Title: Effect of the SUMOylation inhibitor ML792 on SUMO2/3 chromatin pull-downs in human VCaP cells (1 to 140 of 281)

VCaP prostate cancer cells were treated for 24 h with ML792, a small-molecule inhibitor of the SUMO-activating enzyme, or with DMSO, and given vehicle instead of androgen for the last 2 h. SUMO2/3-associated chromatin proteins were then captured by crosslinking and immunoprecipitation (RIME). Blocking the first step of SUMO conjugation should strip SUMO from its substrates.

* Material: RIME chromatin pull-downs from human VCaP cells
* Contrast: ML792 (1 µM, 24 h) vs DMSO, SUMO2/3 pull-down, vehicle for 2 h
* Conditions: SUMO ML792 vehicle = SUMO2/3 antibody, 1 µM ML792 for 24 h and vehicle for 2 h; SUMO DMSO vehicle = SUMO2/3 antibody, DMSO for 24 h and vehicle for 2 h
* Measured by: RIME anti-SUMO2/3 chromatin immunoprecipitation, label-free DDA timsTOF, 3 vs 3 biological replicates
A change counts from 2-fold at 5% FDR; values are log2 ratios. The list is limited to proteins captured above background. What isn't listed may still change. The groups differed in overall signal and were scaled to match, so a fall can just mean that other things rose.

Of 3152 proteins compared, 1 was higher and 280 lower in “SUMO ML792 vehicle” than in “SUMO DMSO vehicle”.

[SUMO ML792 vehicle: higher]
FAM111A (Serine protease FAM111A): +1.6.

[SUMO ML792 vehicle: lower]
EP400 (E1A-binding protein p400): -5.3; BEND3 (BEN domain-containing protein 3): -4.6; YEATS2 (YEATS domain-containing protein 2): -4.5; SETDB1 (Histone-lysine N-methyltransferase SETDB1): -4.5; ZBTB2 (Zinc finger and BTB domain-containing protein 2): -4.3; EMSY (BRCA2-interacting transcriptional repressor EMSY): -4.3; KMT2C (Histone-lysine N-methyltransferase 2C): -4.3; KIAA1958 (Uncharacterized protein KIAA1958): -4.3; ZBTB21 (Zinc finger and BTB domain-containing protein 21): -4.2; CHD6 (Chromodomain-helicase-DNA-binding protein 6): -4.2; MGA (MAX gene-associated protein): -4.1; KDM5A (Lysine-specific demethylase 5A): -4.1; RAD54L2 (Helicase ARIP4): -4.1; KDM6A (Lysine-specific demethylase 6A): -4.0; GATAD2A (Transcriptional repressor p66-alpha): -3.8.
CUL5 (Cullin-5): -3.8; TPX2 (Targeting protein for Xklp2): -3.7; BAZ2A (Bromodomain adjacent to zinc finger domain protein 2A): -3.7; ZHX1 (Zinc fingers and homeoboxes protein 1): -3.7; TCF20 (Transcription factor 20): -3.7; FANCI (Fanconi anemia group I protein): -3.6; DFFA (DNA fragmentation factor subunit alpha): -3.6; NACC1 (Nucleus accumbens-associated protein 1): -3.6; NIPBL (Nipped-B-like protein): -3.6; EPM2AIP1 (EPM2A-interacting protein 1): -3.5; ARID1A (AT-rich interactive domain-containing protein 1A): -3.5; RAI1 (Retinoic acid-induced protein 1): -3.5; CASZ1 (Zinc finger protein castor homolog 1): -3.5; ARID4B (AT-rich interactive domain-containing protein 4B): -3.5; L3MBTL2 (Lethal(3)malignant brain tumor-like protein 2): -3.5.
RERE (Arginine-glutamic acid dipeptide repeats protein): -3.4; PHF14 (PHD finger protein 14): -3.4; BPTF (Nucleosome-remodeling factor subunit BPTF): -3.4; DNTTIP1 (Deoxynucleotidyltransferase terminal-interacting protein 1): -3.3; ZNF644 (Zinc finger protein 644): -3.3; BRD2 (Bromodomain-containing protein 2): -3.3; NCOR2 (Nuclear receptor corepressor 2): -3.3; LRWD1 (Leucine-rich repeat and WD repeat-containing protein 1): -3.3; RCOR3 (REST corepressor 3): -3.3; SETX (Probable helicase senataxin): -3.3; ZHX2 (Zinc fingers and homeoboxes protein 2): -3.2; MIDEAS (Mitotic deacetylase-associated SANT domain protein): -3.2; ZZZ3 (ZZ-type zinc finger-containing protein 3): -3.2; TNRC18 (Trinucleotide repeat-containing gene 18 protein): -3.2; GTF2IRD1 (General transcription factor II-I repeat domain-containing protein 1): -3.1.
ZBTB33 (Transcriptional regulator Kaiso): -3.1; CHD3 (Chromodomain-helicase-DNA-binding protein 3): -3.1; CCNT1 (Cyclin-T1): -3.1; HDAC2 (Histone deacetylase 2): -3.1; QRICH1 (Transcriptional regulator QRICH1): -3.1; ZNF445 (Zinc finger protein 445): -3.1; CBX8 (Chromobox protein homolog 8): -3.1; ZMYM2 (Zinc finger MYM-type protein 2): -3.0; SMARCA1 (SWI/SNF-related matrix-associated actin-dependent regulator of chromatin subfamily A member 1): -3.0; THOC1 (THO complex subunit 1): -3.0; GRHL2 (Grainyhead-like protein 2 homolog): -3.0; ATRX (Transcriptional regulator ATRX): -3.0; LRRC41 (Leucine-rich repeat-containing protein 41): -3.0; ZBTB40 (Zinc finger and BTB domain-containing protein 40): -2.9; MED24 (Mediator of RNA polymerase II transcription subunit 24): -2.9.
SMARCA2 (SWI/SNF-related matrix-associated actin-dependent regulator of chromatin subfamily A member 2): -2.9; TRRAP (Transformation/transcription domain-associated protein): -2.9; RFC3 (Replication factor C subunit 3): -2.9; TAF9 (Transcription initiation factor TFIID subunit 9): -2.9; EHMT2 (Histone-lysine N-methyltransferase EHMT2): -2.9; WAC (WW domain-containing adapter protein with coiled-coil): -2.9; PIAS3 (E3 SUMO-protein ligase PIAS3): -2.9; PPWD1 (Peptidylprolyl isomerase domain and WD repeat-containing protein 1): -2.8; NOSIP (Nitric oxide synthase-interacting protein): -2.8; CDC73 (Parafibromin): -2.8.

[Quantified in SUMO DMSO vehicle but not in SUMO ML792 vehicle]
RSF1 (Remodeling and spacing factor 1): 3/3 replicates; ZHX3 (Zinc fingers and homeoboxes protein 3): 3/3 replicates; ZFHX3 (Zinc finger homeobox protein 3): 3/3 replicates; ERG (Transcriptional regulator ERG): 3/3 replicates; BCOR (BCL-6 corepressor): 3/3 replicates; MORC2 (ATPase MORC2): 3/3 replicates; KDM5C (Lysine-specific demethylase 5C): 3/3 replicates; PAXIP1 (PAX-interacting protein 1): 3/3 replicates; ARID5B (AT-rich interactive domain-containing protein 5B): 3/3 replicates; UBR5 (E3 ubiquitin-protein ligase UBR5): 3/3 replicates; MBD1 (Methyl-CpG-binding domain protein 1): 3/3 replicates; ZNF639 (Zinc finger protein 639): 3/3 replicates; PCGF6 (Polycomb group RING finger protein 6): 3/3 replicates; SRBD1 (S1 RNA-binding domain-containing protein 1): 3/3 replicates; RREB1 (Ras-responsive element-binding protein 1): 3/3 replicates; KAT7 (Histone acetyltransferase KAT7): 3/3 replicates; CUL4B (Cullin-4B): 3/3 replicates.
WDHD1 (WD repeat and HMG-box DNA-binding protein 1): 3/3 replicates; TBX3 (T-box transcription factor TBX3): 3/3 replicates; YEATS4 (YEATS domain-containing protein 4): 3/3 replicates; LIN54 (Protein lin-54 homolog): 3/3 replicates; KAT14 (Cysteine-rich protein 2-binding protein): 3/3 replicates; KDM5B (Lysine-specific demethylase 5B): 3/3 replicates; UBN2 (Ubinuclein-2): 3/3 replicates; TADA3 (Transcriptional adapter 3): 3/3 replicates; KIFC1 (Kinesin-like protein KIFC1): 3/3 replicates; ESRRA (Steroid hormone receptor ERR1): 3/3 replicates; SMARCAD1 (SWI/SNF-related matrix-associated actin-dependent regulator of chromatin subfamily A containing DEAD/H box 1): 3/3 replicates; ARID2 (AT-rich interactive domain-containing protein 2): 3/3 replicates; ZNF274 (Neurotrophin receptor-interacting factor homolog): 3/3 replicates; RAD18 (E3 ubiquitin-protein ligase RAD18): 3/3 replicates; ORC5 (Origin recognition complex subunit 5): 3/3 replicates; PHF12 (PHD finger protein 12): 3/3 replicates; ZNF518A (Zinc finger protein 518A): 3/3 replicates.
POLR3B (DNA-directed RNA polymerase III subunit RPC2): 3/3 replicates; DCAF1 (DDB1- and CUL4-associated factor 1): 3/3 replicates; EP300 (Histone acetyltransferase p300): 3/3 replicates; ZKSCAN1 (Zinc finger protein with KRAB and SCAN domains 1): 3/3 replicates; ARID4A (AT-rich interactive domain-containing protein 4A): 3/3 replicates; SAP130 (Histone deacetylase complex subunit SAP130): 3/3 replicates; METTL14 (N(6)-adenosine-methyltransferase non-catalytic subunit METTL14): 3/3 replicates; ZNF280C (Zinc finger protein 280C): 3/3 replicates; ZNF830 (Zinc finger protein 830): 3/3 replicates; HNF1B (Hepatocyte nuclear factor 1-beta): 3/3 replicates; TARBP1 (tRNA (guanosine(18)-2'-O)-methyltransferase TARBP1): 3/3 replicates; TADA2A (Transcriptional adapter 2-alpha): 3/3 replicates; EED (Polycomb protein EED): 3/3 replicates; ZNF629 (Zinc finger protein 629): 3/3 replicates; MTA3 (Metastasis-associated protein MTA3): 3/3 replicates; KIF22 (Kinesin-like protein KIF22): 3/3 replicates; COPS5 (COP9 signalosome complex subunit 5): 3/3 replicates.
ZNF512B (Zinc finger protein 512B): 3/3 replicates; NUB1 (NEDD8 ultimate buster 1): 3/3 replicates; SKI (Ski oncogene): 3/3 replicates; NSD1 (Histone-lysine N-methyltransferase, H3 lysine-36 specific): 3/3 replicates; POLA1 (DNA polymerase alpha catalytic subunit): 3/3 replicates; KMT2A (Histone-lysine N-methyltransferase 2A): 3/3 replicates; TBL1X (F-box-like/WD repeat-containing protein TBL1X): 3/3 replicates; INTS13 (Integrator complex subunit 13): 3/3 replicates; BRD7 (Bromodomain-containing protein 7): 3/3 replicates; GATA2 (Endothelial transcription factor GATA-2): 3/3 replicates; USP34 (Ubiquitin carboxyl-terminal hydrolase 34): 3/3 replicates; MEN1 (Menin): 3/3 replicates; ZNF280D (Zinc finger protein 280D): 3/3 replicates; ZNF316 (Zinc finger protein 316): 3/3 replicates; FOXP4 (Forkhead box protein P4): 3/3 replicates; ZNF397 (Zinc finger protein 397): 3/3 replicates; ZMYM1 (Zinc finger MYM-type protein 1): 3/3 replicates.
ORC2 (Origin recognition complex subunit 2): 3/3 replicates.

The proteins recovered less after inhibition are mostly chromatin regulators, such as SETDB1, KMT2C, KDM5A, KDM6A, ARID1A and HDAC2. The ERG transcription factor, driven by the TMPRSS2–ERG fusion in these cells, was not detected after treatment. A lower signal here means less SUMO2/3 conjugated to or bound with the protein, not necessarily that it has left chromatin or fallen in level.